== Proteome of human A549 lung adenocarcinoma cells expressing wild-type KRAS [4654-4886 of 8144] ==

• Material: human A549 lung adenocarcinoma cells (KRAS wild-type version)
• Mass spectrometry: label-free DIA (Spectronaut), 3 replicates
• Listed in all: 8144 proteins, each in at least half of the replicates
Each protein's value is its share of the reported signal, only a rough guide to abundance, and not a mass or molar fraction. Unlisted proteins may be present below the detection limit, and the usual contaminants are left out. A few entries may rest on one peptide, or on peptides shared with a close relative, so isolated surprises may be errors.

Symbol,Protein name,Abundance (ppm)
UQCC3,Ubiquinol-cytochrome-c reductase complex assembly factor 3,18
MED25,Mediator of RNA polymerase II transcription subunit 25,18
DGAT1,Diacylglycerol O-acyltransferase 1,18
MAP3K11,Mitogen-activated protein kinase kinase kinase 11,18
NSUN5P2,Putative methyltransferase NSUN5C,18
SRGAP2,SLIT-ROBO Rho GTPase-activating protein 2,18
TRAPPC2,Trafficking protein particle complex subunit 2,18
CDC37L1,Hsp90 co-chaperone Cdc37-like 1,18
CD109,CD109 antigen,18
POLE2,DNA polymerase epsilon subunit 2,18
NISCH,Nischarin,18
MYOM1,Myomesin-1,18
NAAA,N-acylethanolamine-hydrolyzing acid amidase,18
SNUPN,Snurportin-1,18
GTF2A1,Transcription initiation factor IIA subunit 1,18
MTFR1,Mitochondrial fission regulator 1,18
ORC2,Origin recognition complex subunit 2,18
MNAT1,CDK-activating kinase assembly factor MAT1,18
HNMT,Histamine N-methyltransferase,18
EEFSEC,Selenocysteine-specific elongation factor,18
GHDC,GH3 domain-containing protein,18
VTI1A,Vesicle transport through interaction with t-SNAREs homolog 1A,18
DENND2B,DENN domain-containing protein 2B,18
CCNA2,Cyclin-A2,18
KCTD9,BTB/POZ domain-containing protein KCTD9,18
ATP5F1E,"ATP synthase F(1) complex subunit epsilon, mitochondrial",18
RPP14,Ribonuclease P protein subunit p14,18
CDC45,Cell division control protein 45 homolog,18
SRXN1,Sulfiredoxin-1,18
FBXO21,F-box only protein 21,18
BIRC2,Baculoviral IAP repeat-containing protein 2,18
POLR3F,DNA-directed RNA polymerase III subunit RPC6,18
TRIM59,Tripartite motif-containing protein 59,18
LRCH4,Leucine-rich repeat and calponin homology domain-containing protein 4,18
PURB,Transcriptional regulator protein Pur-beta,18
SPC24,Kinetochore protein Spc24,18
BICD1,Protein bicaudal D homolog 1,18
WDR7,WD repeat-containing protein 7,18
S100A2,Protein S100-A2,18
TRIM3,Tripartite motif-containing protein 3,18
CRBN,Protein cereblon,18
STK11IP,Serine/threonine-protein kinase 11-interacting protein,18
UTP23,rRNA-processing protein UTP23 homolog,18
UBXN6,UBX domain-containing protein 6,17
KIF13A,Kinesin-like protein KIF13A,17
TSR3,18S rRNA aminocarboxypropyltransferase,17
INTS2,Integrator complex subunit 2,17
EDEM3,ER degradation-enhancing alpha-mannosidase-like protein 3,17
NDUFAF5,"Arginine-hydroxylase NDUFAF5, mitochondrial",17
LITAF,Lipopolysaccharide-induced tumor necrosis factor-alpha factor,17
KLHL22,Kelch-like protein 22,17
UPF3B,Regulator of nonsense transcripts 3B,17
THBS1,Thrombospondin-1,17
CCND3,G1/S-specific cyclin-D3,17
EMC8,ER membrane protein complex subunit 8,17
AP3S2,AP-3 complex subunit sigma-2,17
SLC38A10,Solute carrier family 38 member 10,17
MFSD5,Molybdate-anion transporter,17
RIOK3,Serine/threonine-protein kinase RIO3,17
COL12A1,Collagen alpha-1(XII) chain,17
RNASEH2B,Ribonuclease H2 subunit B,17
TRMT2A,tRNA (uracil-5-)-methyltransferase homolog A,17
CLDND1,Claudin domain-containing protein 1,17
MMGT1,ER membrane protein complex subunit 5,17
RWDD1,RWD domain-containing protein 1,17
TMEM18,Transmembrane protein 18,17
DYNLT3,Dynein light chain Tctex-type 3,17
HECW1,E3 ubiquitin-protein ligase HECW1,17
THTPA,Thiamine-triphosphatase,17
PHACTR4,Phosphatase and actin regulator 4,17
ZNF318,Zinc finger protein 318,17
PDF,"Peptide deformylase, mitochondrial",17
PLEKHA1,Pleckstrin homology domain-containing family A member 1,17
PLEKHA6,Pleckstrin homology domain-containing family A member 6,17
OGFOD3,2-oxoglutarate and iron-dependent oxygenase domain-containing protein 3,17
RBMX2,"RNA-binding motif protein, X-linked 2",17
ORC3,Origin recognition complex subunit 3,17
DDAH1,"N(G),N(G)-dimethylarginine dimethylaminohydrolase 1",17
NR2F2,COUP transcription factor 2,17
PIGX,"GPI alpha-1,4-mannosyltransferase I, stabilizing subunit",17
ACOT8,Acyl-coenzyme A thioesterase 8,17
GLRX5,"Glutaredoxin-related protein 5, mitochondrial",17
ARID2,AT-rich interactive domain-containing protein 2,17
NABP1,SOSS complex subunit B2,17
ABTB2,Ankyrin repeat and BTB/POZ domain-containing protein 2,17
NRP2,Neuropilin-2,17
ABHD17C,Alpha/beta hydrolase domain-containing protein 17C,17
BCAT1,"Branched-chain-amino-acid aminotransferase, cytosolic",17
KDSR,3-ketodihydrosphingosine reductase,17
UXS1,UDP-glucuronic acid decarboxylase 1,17
MYL1,"Myosin light chain 1/3, skeletal muscle isoform",17
POP7,Ribonuclease P protein subunit p20,17
CEP44,Centrosomal protein of 44 kDa,17
POLR3D,DNA-directed RNA polymerase III subunit RPC4,17
BOD1,Biorientation of chromosomes in cell division protein 1,17
RRP8,Ribosomal RNA-processing protein 8,17
CBX8,Chromobox protein homolog 8,17
PTPRK,Receptor-type tyrosine-protein phosphatase kappa,17
PTRHD1,Putative peptidyl-tRNA hydrolase PTRHD1,17
SLC17A5,Sialin,17
APOOL,MICOS complex subunit MIC27,17
ARHGEF28,Rho guanine nucleotide exchange factor 28,17
NAGA,Alpha-N-acetylgalactosaminidase,17
SMDT1,"Essential MCU regulator, mitochondrial",17
WDR37,WD repeat-containing protein 37,17
SERPINE2,Glia-derived nexin,17
CEP41,Centrosomal protein of 41 kDa,17
MGAT4B,"Alpha-1,3-mannosyl-glycoprotein 4-beta-N-acetylglucosaminyltransferase B",17
CEP20,Centrosomal protein 20,17
TMEM41B,Transmembrane protein 41B,17
NSRP1,Nuclear speckle splicing regulatory protein 1,17
NCOR1,Nuclear receptor corepressor 1,17
KNSTRN,Small kinetochore-associated protein,17
H6PD,GDH/6PGL endoplasmic bifunctional protein,17
DENND5B,DENN domain-containing protein 5B,17
HDAC3,Histone deacetylase 3,17
C3,Complement C3,17
CHMP1B,Charged multivesicular body protein 1b,17
MRTFA,Myocardin-related transcription factor A,17
INPP5F,Phosphatidylinositide phosphatase SAC2,17
EEF2K,Eukaryotic elongation factor 2 kinase,17
STX17,Syntaxin-17,17
RAB24,Ras-related protein Rab-24,17
C1GALT1C1,C1GALT1-specific chaperone 1,17
WDFY3,WD repeat and FYVE domain-containing protein 3,17
INPP5K,Inositol polyphosphate 5-phosphatase K,17
PICK1,PRKCA-binding protein,17
SERINC3,Serine incorporator 3,17
C18orf25,,17
RTN4IP1,"NAD(P)H oxidoreductase RTN4IP1, mitochondrial",17
URM1,Ubiquitin-related modifier 1,17
URB1,Nucleolar pre-ribosomal-associated protein 1,17
CENPF,Centromere protein F,17
TK2,"Thymidine kinase 2, mitochondrial",17
S100P,Protein S100-P,17
RMC1,Regulator of MON1-CCZ1 complex,17
AP4S1,AP-4 complex subunit sigma-1,17
SMYD2,N-lysine methyltransferase SMYD2,17
ANK2,Ankyrin-2,17
PDPK1,3-phosphoinositide-dependent protein kinase 1,17
KDM4A,Lysine-specific demethylase 4A,17
LHPP,Phospholysine phosphohistidine inorganic pyrophosphate phosphatase,17
ANKS3,Ankyrin repeat and SAM domain-containing protein 3,17
C18orf32,UPF0729 protein C18orf32,17
MRPL53,Large ribosomal subunit protein mL53,17
PNISR,Arginine/serine-rich protein PNISR,17
HDAC7,Histone deacetylase 7,17
AKTIP,AKT-interacting protein,17
CENPM,Centromere protein M,17
TNFRSF12A,Tumor necrosis factor receptor superfamily member 12A,17
ABHD4,(Lyso)-N-acylphosphatidylethanolamine lipase,17
URB2,Unhealthy ribosome biogenesis protein 2 homolog,17
MLYCD,"Malonyl-CoA decarboxylase, mitochondrial",17
TAF4,Transcription initiation factor TFIID subunit 4,17
OSTF1,Osteoclast-stimulating factor 1,17
SH3BP4,SH3 domain-binding protein 4,17
XRCC3,DNA repair protein XRCC3,17
TTC17,Tetratricopeptide repeat protein 17,17
INPP4B,Inositol polyphosphate 4-phosphatase type II,17
RALGAPA1,Ral GTPase-activating protein subunit alpha-1,17
TRMT10A,tRNA methyltransferase 10 homolog A,16
DICER1,Endoribonuclease Dicer,16
VPS13A,Intermembrane lipid transfer protein VPS13A,16
SMIM12,Small integral membrane protein 12,16
USP25,Ubiquitin carboxyl-terminal hydrolase 25,16
DGKA,Diacylglycerol kinase alpha,16
AFF4,AF4/FMR2 family member 4,16
REPS1,RalBP1-associated Eps domain-containing protein 1,16
SULT1A1,Sulfotransferase 1A1,16
HYCC1,Hyccin,16
LENG8,Leukocyte receptor cluster member 8,16
SMARCA1,SWI/SNF-related matrix-associated actin-dependent regulator of chromatin subfamily A member 1,16
MACROD1,ADP-ribose glycohydrolase MACROD1,16
CD276,CD276 antigen,16
USP16,Ubiquitin carboxyl-terminal hydrolase 16,16
ECT2,Protein ECT2,16
AKAP8L,A-kinase anchor protein 8-like,16
SLC52A2,"Solute carrier family 52, riboflavin transporter, member 2",16
RSPRY1,RING finger and SPRY domain-containing protein 1,16
LIG4,DNA ligase 4,16
SEPHS2,"Selenide, water dikinase 2",16
EAPP,E2F-associated phosphoprotein,16
MYLK,"Myosin light chain kinase, smooth muscle",16
WDSUB1,"WD repeat, SAM and U-box domain-containing protein 1",16
CEP112,Centrosomal protein of 112 kDa,16
CEP250,Centrosome-associated protein CEP250,16
TAF5L,TAF5-like RNA polymerase II p300/CBP-associated factor-associated factor 65 kDa subunit 5L,16
SLC25A15,Mitochondrial ornithine transporter 1,16
HGSNAT,Heparan-alpha-glucosaminide N-acetyltransferase,16
CTU1,Cytoplasmic tRNA 2-thiolation protein 1,16
RBFA,"Putative ribosome-binding factor A, mitochondrial",16
EZH2,Histone-lysine N-methyltransferase EZH2,16
NR0B1,Nuclear receptor subfamily 0 group B member 1,16
LBH,Protein LBH,16
ATF7IP,Activating transcription factor 7-interacting protein 1,16
CHEK2,Serine/threonine-protein kinase Chk2,16
LRP1,Prolow-density lipoprotein receptor-related protein 1,16
CAMK1,Calcium/calmodulin-dependent protein kinase type 1,16
CAMSAP2,Calmodulin-regulated spectrin-associated protein 2,16
FARP2,"FERM, ARHGEF and pleckstrin domain-containing protein 2",16
PPP3CC,Serine/threonine-protein phosphatase 2B catalytic subunit gamma isoform,16
ATP11C,Phospholipid-transporting ATPase IG,16
MIF4GD,MIF4G domain-containing protein,16
GOLIM4,Golgi integral membrane protein 4,16
CXXC1,CXXC-type zinc finger protein 1,16
YRDC,Threonylcarbamoyl-AMP synthase,16
BET1L,BET1-like protein,16
INPP1,Inositol polyphosphate 1-phosphatase,16
TAOK3,Serine/threonine-protein kinase TAO3,16
ACY1,Aminoacylase-1,16
DPY19L4,Probable C-mannosyltransferase DPY19L4,16
CGGBP1,CGG triplet repeat-binding protein 1,16
WDR3,WD repeat-containing protein 3,16
ERCC4,DNA repair endonuclease XPF,16
GUSB,Beta-glucuronidase,16
SCAF11,Protein SCAF11,16
RGS10,Regulator of G-protein signaling 10,16
RASAL2,Ras GTPase-activating protein nGAP,16
FAM169A,Soluble lamin-associated protein of 75 kDa,16
C12orf29,,16
ADI1,Acireductone dioxygenase,16
PIP5K1A,Phosphatidylinositol 4-phosphate 5-kinase type-1 alpha,16
AKT3,RAC-gamma serine/threonine-protein kinase,16
KIFC1,Kinesin-like protein KIFC1,16
SMARCD3,SWI/SNF-related matrix-associated actin-dependent regulator of chromatin subfamily D member 3,16
HMMR,Hyaluronan mediated motility receptor,16
ENO3,Beta-enolase,16
MISP,Mitotic interactor and substrate of PLK1,16
PSRC1,Proline/serine-rich coiled-coil protein 1,16
CDC20,Cell division cycle protein 20 homolog,16
SEC11C,Signal peptidase complex catalytic subunit SEC11C,16
ATP6V0C,V-type proton ATPase 16 kDa proteolipid subunit c,16
PRKACB,cAMP-dependent protein kinase catalytic subunit beta,16